## I79_004244 (protein-tyrosine-phosphatase), Cricetulus griseus

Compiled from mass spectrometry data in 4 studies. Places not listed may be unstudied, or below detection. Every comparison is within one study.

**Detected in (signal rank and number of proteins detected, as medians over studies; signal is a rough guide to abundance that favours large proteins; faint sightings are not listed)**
- CHO-K1 cells  #900 of 4400 (3 studies, 780 to 1500)
- CHO-K1GS cells  #1900 of 4700 (1 study)

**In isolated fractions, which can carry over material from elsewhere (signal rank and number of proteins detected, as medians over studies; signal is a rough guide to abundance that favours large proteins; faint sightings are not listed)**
- CHO cells, subcellular fractions pooled  #1200 of 4600 (1 study)